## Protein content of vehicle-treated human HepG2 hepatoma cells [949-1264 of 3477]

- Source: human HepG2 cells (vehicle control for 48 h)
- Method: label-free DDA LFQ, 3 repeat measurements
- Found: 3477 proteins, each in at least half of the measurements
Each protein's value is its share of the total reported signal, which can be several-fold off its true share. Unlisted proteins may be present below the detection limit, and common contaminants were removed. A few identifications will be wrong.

rank	symbol	name	amount (%)
949	HEXB	Beta-hexosaminidase subunit beta	0.018
950	PLCB3	1-phosphatidylinositol 4,5-bisphosphate phosphodiesterase beta-3	0.017
951	ARHGEF1	Rho guanine nucleotide exchange factor 1	0.017
952	TM9SF4	Transmembrane 9 superfamily member 4	0.017
953	TIPRL	TIP41-like protein	0.017
954	ZMPSTE24	CAAX prenyl protease 1 homolog	0.017
955	AHSG	Alpha-2-HS-glycoprotein	0.017
956	TES	Testin	0.017
957	PGM3	Phosphoacetylglucosamine mutase	0.017
958	PNP	Purine nucleoside phosphorylase	0.017
959	DAD1	Dolichyl-diphosphooligosaccharide--protein glycosyltransferase subunit DAD1	0.017
960	COPS4	COP9 signalosome complex subunit 4	0.017
961	TM9SF3	Transmembrane 9 superfamily member 3	0.017
962	EIF3K	Eukaryotic translation initiation factor 3 subunit K	0.017
963	SHMT1	Serine hydroxymethyltransferase, cytosolic	0.017
964	BANF1	Barrier-to-autointegration factor	0.017
965	TBL2	Transducin beta like 2	0.017
966	CBX5	Chromobox protein homolog 5	0.017
967	NDRG1	Protein NDRG1	0.017
968	SNRPD2	Small nuclear ribonucleoprotein Sm D2	0.017
969	ERGIC1	Endoplasmic reticulum-Golgi intermediate compartment protein 1	0.017
970	HDGFL2	Hepatoma-derived growth factor-related protein 2	0.017
971	PRRC2C	Protein PRRC2C	0.017
972	GSTM3	Glutathione S-transferase Mu 3	0.017
973	LAMP2	Lysosome-associated membrane glycoprotein 2	0.017
974	TTC1	Tetratricopeptide repeat protein 1	0.017
975	CDV3	Protein CDV3 homolog	0.017
976	SVIL	Supervillin	0.017
977	PPP1R18	Phostensin	0.017
978	TM9SF2	Transmembrane 9 superfamily member 2	0.017
979	EIF3M	Eukaryotic translation initiation factor 3 subunit M	0.017
980	CYP51A1	Lanosterol 14-alpha demethylase	0.017
981	HNRNPDL	Heterogeneous nuclear ribonucleoprotein D-like	0.017
982	ECH1	Delta(3,5)-Delta(2,4)-dienoyl-CoA isomerase, mitochondrial	0.017
983	NDUFS2	NADH dehydrogenase [ubiquinone] iron-sulfur protein 2, mitochondrial	0.017
984	SFXN3	Sideroflexin-3	0.017
985	HIBCH	3-hydroxyisobutyryl-CoA hydrolase, mitochondrial	0.017
986	EIF3J	Eukaryotic translation initiation factor 3 subunit J	0.016
987	ROCK2	Rho-associated protein kinase 2	0.016
988	SGPL1	Sphingosine-1-phosphate lyase 1	0.016
989	G3BP2	Ras GTPase-activating protein-binding protein 2	0.016
990	TCERG1	Transcription elongation regulator 1	0.016
991	ITGA2	Integrin alpha-2	0.016
992	NOP2	28S rRNA (cytosine(4447)-C(5))-methyltransferase	0.016
993	TXLNA	Alpha-taxilin	0.016
994	UQCRFS1/UQCRFS1P1	Cytochrome b-c1 complex subunit Rieske, mitochondrial	0.016
995	NUDCD1	NudC domain-containing protein 1	0.016
996	UQCRQ	Cytochrome b-c1 complex subunit 8	0.016
997	PEX11B	Peroxisomal membrane protein 11B	0.016
998	RAC2	Ras-related C3 botulinum toxin substrate 2	0.016
999	COX3	Cytochrome c oxidase subunit 3	0.016
1000	ATP1B3	Sodium/potassium-transporting ATPase subunit beta-3	0.016
1001	RNF213	E3 ubiquitin-protein ligase RNF213	0.016
1002	SPR	Sepiapterin reductase	0.016
1003	NIPSNAP3A	Protein NipSnap homolog 3A	0.016
1004	TMX1	Thioredoxin-related transmembrane protein 1	0.016
1005	AFG3L2	Mitochondrial inner membrane m-AAA protease component AFG3L2	0.016
1006	PGRMC1	Membrane-associated progesterone receptor component 1	0.016
1007	MLEC	Malectin	0.016
1008	H2AC6/H2AC25/H2AC4	Histone H2A type 1-C	0.016
1009	ATP5MG	ATP synthase F(0) complex subunit g, mitochondrial	0.016
1010	CLPTM1	Putative lipid scramblase CLPTM1	0.016
1011	PFKM	ATP-dependent 6-phosphofructokinase, muscle type	0.016
1012	POFUT1	GDP-fucose protein O-fucosyltransferase 1	0.016
1013	RPA1	Replication protein A 70 kDa DNA-binding subunit	0.016
1014	NAA15	N-alpha-acetyltransferase 15, NatA auxiliary subunit	0.016
1015	SBDS	Ribosome maturation protein SBDS	0.016
1016	CUL1	Cullin-1	0.016
1017	SH3GLB1	Endophilin-B1	0.016
1018	SCFD1	Sec1 family domain-containing protein 1	0.016
1019	NSDHL	Sterol-4-alpha-carboxylate 3-dehydrogenase, decarboxylating	0.016
1020	ABHD14B	Putative protein-lysine deacylase ABHD14B	0.016
1021	NUCKS1	Nuclear ubiquitous casein and cyclin-dependent kinase substrate 1	0.016
1022	TMED2	Transmembrane emp24 domain-containing protein 2	0.016
1023	SUCLA2	Succinate--CoA ligase [ADP-forming] subunit beta, mitochondrial	0.016
1024	POLR2B	DNA-directed RNA polymerase II subunit RPB2	0.016
1025	SGTA	Small glutamine-rich tetratricopeptide repeat-containing protein alpha	0.016
1026	NDUFS6	NADH dehydrogenase [ubiquinone] iron-sulfur protein 6, mitochondrial	0.016
1027	DDAH2	Putative hydrolase DDAH2	0.016
1028	IMPA1	Inositol monophosphatase 1	0.016
1029	TTN	Titin	0.016
1030	IPO9	Importin-9	0.016
1031	ADH5	Alcohol dehydrogenase class-3	0.015
1032	NDUFB10	NADH dehydrogenase [ubiquinone] 1 beta subcomplex subunit 10	0.015
1033	HEBP1	Heme-binding protein 1	0.015
1034	PMPCA	Mitochondrial-processing peptidase subunit alpha	0.015
1035	ERAP1	Endoplasmic reticulum aminopeptidase 1	0.015
1036	RELA	Transcription factor p65	0.015
1037	ARHGAP18	Rho GTPase-activating protein 18	0.015
1038	AKR7A2	Aflatoxin B1 aldehyde reductase member 2	0.015
1039	PARVA	Alpha-parvin	0.015
1040	RAD50	DNA repair protein RAD50	0.015
1041	COLGALT1	Procollagen galactosyltransferase 1	0.015
1042	HCFC1	Host cell factor 1	0.015
1043	RAB1A	Ras-related protein Rab-1A	0.015
1044	RPL36A	Large ribosomal subunit protein eL42	0.015
1045	THYN1	Thymocyte nuclear protein 1	0.015
1046	EHD4	EH domain-containing protein 4	0.015
1047	ACADM	Medium-chain specific acyl-CoA dehydrogenase, mitochondrial	0.015
1048	PFDN4	Prefoldin subunit 4	0.015
1049	SQSTM1	Sequestosome-1	0.015
1050	MTREX	Exosome RNA helicase MTR4	0.015
1051	ACBD3	Golgi resident protein GCP60	0.015
1052	ITGA6	Integrin alpha-6	0.015
1053	LRPAP1	Alpha-2-macroglobulin receptor-associated protein	0.015
1054	DAZAP1	DAZ-associated protein 1	0.015
1055	SNRPA1	U2 small nuclear ribonucleoprotein A'	0.015
1056	EIF2A	Eukaryotic translation initiation factor 2A	0.015
1057	HNRNPK	Heterogeneous nuclear ribonucleoprotein K	0.015
1058	CTSA	Lysosomal protective protein	0.015
1059	RANBP2	E3 SUMO-protein ligase RanBP2	0.015
1060	RRM1	Ribonucleoside-diphosphate reductase large subunit	0.015
1061	GPS1	COP9 signalosome complex subunit 1	0.015
1062	COX6C	Cytochrome c oxidase subunit 6C	0.015
1063	SNRPD3	Small nuclear ribonucleoprotein Sm D3	0.015
1064	CDC5L	Cell division cycle 5-like protein	0.015
1065	LUC7L3	Luc7-like protein 3	0.015
1066	SLC25A11	Mitochondrial 2-oxoglutarate/malate carrier protein	0.015
1067	OPA1	Dynamin-like GTPase OPA1, mitochondrial	0.015
1068	PSME3	Proteasome activator complex subunit 3	0.015
1069	CCN1	CCN family member 1	0.015
1070	SCAMP3	Secretory carrier-associated membrane protein 3	0.015
1071	NDUFA4	Cytochrome c oxidase subunit NDUFA4	0.015
1072	PRKAR1A	cAMP-dependent protein kinase type I-alpha regulatory subunit	0.015
1073	SNX6	Sorting nexin-6	0.015
1074	EDC4	Enhancer of mRNA-decapping protein 4	0.015
1075	MTAP	S-methyl-5'-thioadenosine phosphorylase	0.015
1076	SMAP	Small acidic protein	0.015
1077	GORASP2	Golgi reassembly-stacking protein 2	0.015
1078	IGFBP7	Insulin-like growth factor-binding protein 7	0.015
1079	CAPZA2	F-actin-capping protein subunit alpha-2	0.015
1080	ITGB5	Integrin beta-5	0.015
1081	FLNA	Filamin-A	0.015
1082	CIAPIN1	Anamorsin	0.015
1083	TWF2	Twinfilin-2	0.015
1084	UBE2I	SUMO-conjugating enzyme UBC9	0.015
1085	MRE11	Double-strand break repair protein MRE11	0.014
1086	MRC2	C-type mannose receptor 2	0.014
1087	PIN1	Peptidyl-prolyl cis-trans isomerase NIMA-interacting 1	0.014
1088	MIA3	Transport and Golgi organization protein 1 homolog	0.014
1089	NXF1	Nuclear RNA export factor 1	0.014
1090	AK4	Adenylate kinase 4, mitochondrial	0.014
1091	PLOD3	Multifunctional procollagen lysine hydroxylase and glycosyltransferase LH3	0.014
1092	EMC1	ER membrane protein complex subunit 1	0.014
1093	RPS3A	Small ribosomal subunit protein eS1	0.014
1094	LSM14A	Protein LSM14 homolog A	0.014
1095	HAGH	Hydroxyacylglutathione hydrolase, mitochondrial	0.014
1096	DHCR24	Delta(24)-sterol reductase	0.014
1097	NPLOC4	Nuclear protein localization protein 4 homolog	0.014
1098	HK2	Hexokinase-2	0.014
1099	SDF4	45 kDa calcium-binding protein	0.014
1100	RDX	Radixin	0.014
1101	STT3B	Dolichyl-diphosphooligosaccharide--protein glycosyltransferase subunit STT3B	0.014
1102	EHD2	EH domain-containing protein 2	0.014
1103	IFT74	Intraflagellar transport protein 74 homolog	0.014
1104	GATD3	Glutamine amidotransferase-like class 1 domain-containing protein 3, mitochondrial	0.014
1105	RBBP9	Serine hydrolase RBBP9	0.014
1106	ALDH1B1	Aldehyde dehydrogenase X, mitochondrial	0.014
1107	MYL9	Myosin regulatory light polypeptide 9	0.014
1108	PSAT1	Phosphoserine aminotransferase	0.014
1109	HACD3	Very-long-chain (3R)-3-hydroxyacyl-CoA dehydratase 3	0.014
1110	PYCR1	Pyrroline-5-carboxylate reductase 1, mitochondrial	0.014
1111	SART1	U4/U6.U5 tri-snRNP-associated protein 1	0.014
1112	TRMT112	Multifunctional methyltransferase subunit TRM112-like protein	0.014
1113	NHLRC2	NHL repeat-containing protein 2	0.014
1114	ARL3	ADP-ribosylation factor-like protein 3	0.014
1115	TMX3	Protein disulfide-isomerase TMX3	0.014
1116	PSMD14	26S proteasome non-ATPase regulatory subunit 14	0.014
1117	AP2A2	AP-2 complex subunit alpha-2	0.014
1118	PES1	Pescadillo homolog	0.014
1119	SUMF2	Inactive C-alpha-formylglycine-generating enzyme 2	0.014
1120	PSMB8	Proteasome subunit beta type-8	0.014
1121	SUPT5H	Transcription elongation factor SPT5	0.014
1122	RAD23B	UV excision repair protein RAD23 homolog B	0.014
1123	RPL10	Large ribosomal subunit protein uL16	0.014
1124	TXNRD1	Thioredoxin reductase 1, cytoplasmic	0.014
1125	SMARCA5	SWI/SNF-related matrix-associated actin-dependent regulator of chromatin subfamily A member 5	0.014
1126	SMARCC2	SWI/SNF complex subunit SMARCC2	0.014
1127	DDX23	Probable ATP-dependent RNA helicase DDX23	0.014
1128	VBP1	Prefoldin subunit 3	0.014
1129	LETM1	Mitochondrial proton/calcium exchanger protein	0.014
1130	SACM1L	Phosphatidylinositol-3-phosphatase SAC1	0.014
1131	SCARB2	Lysosome membrane protein 2	0.014
1132	PPM1F	Protein phosphatase 1F	0.014
1133	TAF15	TATA-binding protein-associated factor 2N	0.014
1134	SRSF5	Serine/arginine-rich splicing factor 5	0.014
1135	SEC13	Protein SEC13 homolog	0.014
1136	TST	Thiosulfate sulfurtransferase	0.014
1137	UBTF	Nucleolar transcription factor 1	0.014
1138	CSNK2B	Casein kinase II subunit beta	0.014
1139	IGF2BP2	Insulin-like growth factor 2 mRNA-binding protein 2	0.014
1140	SF3B5	Splicing factor 3B subunit 5	0.014
1141	RER1	Protein RER1	0.014
1142	AP1G1	AP-1 complex subunit gamma-1	0.014
1143	NDUFA10	NADH dehydrogenase [ubiquinone] 1 alpha subcomplex subunit 10, mitochondrial	0.013
1144	KNS2	Kinesin light chain	0.013
1145	TMED7	Transmembrane emp24 domain-containing protein 7	0.013
1146	NDUFAB1	Acyl carrier protein, mitochondrial	0.013
1147	TOR1AIP2	Torsin-1A-interacting protein 2	0.013
1148	LNPEP	Leucyl-cystinyl aminopeptidase	0.013
1149	SNRNP40	U5 small nuclear ribonucleoprotein 40 kDa protein	0.013
1150	SMU1	WD40 repeat-containing protein SMU1	0.013
1151	EIF2AK2	Interferon-induced, double-stranded RNA-activated protein kinase	0.013
1152	SPCS2	Signal peptidase complex subunit 2	0.013
1153	AGK	Acylglycerol kinase, mitochondrial	0.013
1154	TIMM44	Mitochondrial import inner membrane translocase subunit TIM44	0.013
1155	ATP6V1B2	V-type proton ATPase subunit B, brain isoform	0.013
1156	SNAP29	Synaptosomal-associated protein 29	0.013
1157	APRT	Adenine phosphoribosyltransferase	0.013
1158	VDAC3	Non-selective voltage-gated ion channel VDAC3	0.013
1159	LANCL1	Glutathione S-transferase LANCL1	0.013
1160	PABPC4	Polyadenylate-binding protein 4	0.013
1161	HEBP2	Heme-binding protein 2	0.013
1162	QPRT	Nicotinate-nucleotide pyrophosphorylase [carboxylating]	0.013
1163	CLTB	Clathrin light chain B	0.013
1164	MPRIP	Myosin phosphatase Rho-interacting protein	0.013
1165	LAMB1	Laminin subunit beta-1	0.013
1166	SLC25A13	Electrogenic aspartate/glutamate antiporter SLC25A13, mitochondrial	0.013
1167	ARF5	ADP-ribosylation factor 5	0.013
1168	PAPSS1	Bifunctional 3'-phosphoadenosine 5'-phosphosulfate synthase 1	0.013
1169	PICALM	Phosphatidylinositol-binding clathrin assembly protein	0.013
1170	ECE1	Endothelin-converting enzyme 1	0.013
1171	FLOT2	Flotillin-2	0.013
1172	MRPS7	Small ribosomal subunit protein uS7m	0.013
1173	PRMT5	Protein arginine N-methyltransferase 5	0.013
1174	PRPF40A	Pre-mRNA-processing factor 40 homolog A	0.013
1175	TSN	Translin	0.013
1176	SEC24C	Protein transport protein Sec24C	0.013
1177	PFDN2	Prefoldin subunit 2	0.013
1178	RPRD1B	Regulation of nuclear pre-mRNA domain-containing protein 1B	0.013
1179	DUT	Deoxyuridine 5'-triphosphate nucleotidohydrolase, mitochondrial	0.013
1180	PDCD10	Programmed cell death protein 10	0.013
1181	GNAS	Guanine nucleotide-binding protein G(s) subunit alpha isoforms short	0.013
1182	PLRG1	Pleiotropic regulator 1	0.013
1183	MYG1	MYG1 exonuclease	0.013
1184	CRAT	Carnitine O-acetyltransferase	0.013
1185	IDH3B	Isocitrate dehydrogenase [NAD] subunit beta, mitochondrial	0.013
1186	SARNP	SAP domain-containing ribonucleoprotein	0.013
1187	HINT2	Adenosine 5'-monophosphoramidase HINT2	0.013
1188	U2SURP	U2 snRNP-associated SURP motif-containing protein	0.013
1189	GEMIN5	Gem-associated protein 5	0.013
1190	PDAP1	28 kDa heat- and acid-stable phosphoprotein	0.013
1191	TOP2B	DNA topoisomerase 2-beta	0.013
1192	HMGB3	High mobility group protein B3	0.013
1193	AP1M1	AP-1 complex subunit mu-1	0.013
1194	MAP2K2	Dual specificity mitogen-activated protein kinase kinase 2	0.013
1195	ADSS2	Adenylosuccinate synthetase isozyme 2	0.012
1196	DYNC1I2	Cytoplasmic dynein 1 intermediate chain 2	0.012
1197	RABGAP1	Rab GTPase-activating protein 1	0.012
1198	IFIT3	Interferon-induced protein with tetratricopeptide repeats 3	0.012
1199	DIS3	Exosome complex exonuclease RRP44	0.012
1200	PITPNA	Phosphatidylinositol transfer protein alpha isoform	0.012
1201	PTK7	Inactive tyrosine-protein kinase 7	0.012
1202	DLAT	Dihydrolipoamide acetyltransferase component of pyruvate dehydrogenase complex	0.012
1203	PHF5A	PHD finger-like domain-containing protein 5A	0.012
1204	SNRPA	U1 small nuclear ribonucleoprotein A	0.012
1205	NDUFA8	NADH dehydrogenase [ubiquinone] 1 alpha subcomplex subunit 8	0.012
1206	CAD	Multifunctional protein CAD	0.012
1207	MAGT1	Dolichyl-diphosphooligosaccharide--protein glycosyltransferase subunit MAGT1	0.012
1208	CPSF6	Cleavage and polyadenylation specificity factor subunit 6	0.012
1209	UBE2M	NEDD8-conjugating enzyme Ubc12	0.012
1210	CDH2	Cadherin-2	0.012
1211	HMGN1	Non-histone chromosomal protein HMG-14	0.012
1212	KPNA4	Importin subunit alpha-3	0.012
1213	SRP54	Signal recognition particle subunit SRP54	0.012
1214	SNX5	Sorting nexin-5	0.012
1215	PSIP1	PC4 and SFRS1-interacting protein	0.012
1216	NIT2	Omega-amidase NIT2	0.012
1217	GFUS	GDP-L-fucose synthase	0.012
1218	NUP155	Nuclear pore complex protein Nup155	0.012
1219	HNRNPAB	Heterogeneous nuclear ribonucleoprotein A/B	0.012
1220	CROCC	Rootletin	0.012
1221	PPP6R3	Serine/threonine-protein phosphatase 6 regulatory subunit 3	0.012
1222	SPATS2L	SPATS2-like protein	0.012
1223	ATAD1	Outer mitochondrial transmembrane helix translocase	0.012
1224	SRPRA	Signal recognition particle receptor subunit alpha	0.012
1225	SNX9	Sorting nexin-9	0.012
1226	CDK1	Cyclin-dependent kinase 1	0.012
1227	TMPO	Lamina-associated polypeptide 2, isoforms beta/gamma	0.012
1228	SPTBN2	Spectrin beta chain, non-erythrocytic 2	0.012
1229	GRN	Progranulin	0.012
1230	IDI1	Isopentenyl-diphosphate Delta-isomerase 1	0.012
1231	PBDC1	Protein PBDC1	0.012
1232	OGFR	Opioid growth factor receptor	0.012
1233	ERMP1	Endoplasmic reticulum metallopeptidase 1	0.012
1234	LONP1	Lon protease homolog, mitochondrial	0.012
1235	FLOT1	Flotillin-1	0.012
1236	SLC25A6	ADP/ATP translocase 3	0.012
1237	DYNLT1	Dynein light chain Tctex-type 1	0.012
1238	HDHD5	Haloacid dehalogenase-like hydrolase domain-containing 5	0.012
1239	NCBP1	Nuclear cap-binding protein subunit 1	0.012
1240	DNPEP	Aspartyl aminopeptidase	0.012
1241	MVD	Diphosphomevalonate decarboxylase	0.012
1242	STIM1	Stromal interaction molecule 1	0.012
1243	PGM2	Phosphopentomutase	0.012
1244	DHX30	ATP-dependent RNA helicase DHX30	0.012
1245	COPS3	COP9 signalosome complex subunit 3	0.012
1246	ZFPL1	Zinc finger protein-like 1	0.012
1247	RAP1GDS1	Rap1 GTPase-GDP dissociation stimulator 1	0.012
1248	PYM1	Partner of Y14 and mago	0.012
1249	PTGES2	Prostaglandin E synthase 2	0.012
1250	CDK5	Cyclin-dependent kinase 5	0.012
1251	GALNT2	Polypeptide N-acetylgalactosaminyltransferase 2	0.012
1252	BRIX1	Ribosome biogenesis protein BRX1 homolog	0.012
1253	INF2	Inverted formin-2	0.012
1254	CHTOP	Chromatin target of PRMT1 protein	0.011
1255	IST1	IST1 homolog	0.011
1256	SSR1	Translocon-associated protein subunit alpha	0.011
1257	DOCK7	Dedicator of cytokinesis protein 7	0.011
1258	WDR18	WD repeat-containing protein 18	0.011
1259	HDAC1	Histone deacetylase 1	0.011
1260	BZW2	eIF5-mimic protein 1	0.011
1261	CDS2	Phosphatidate cytidylyltransferase 2	0.011
1262	PAIP1	Polyadenylate-binding protein-interacting protein 1	0.011
1263	ADD1	Alpha-adducin	0.011
1264	DCTN3	Dynactin subunit 3	0.011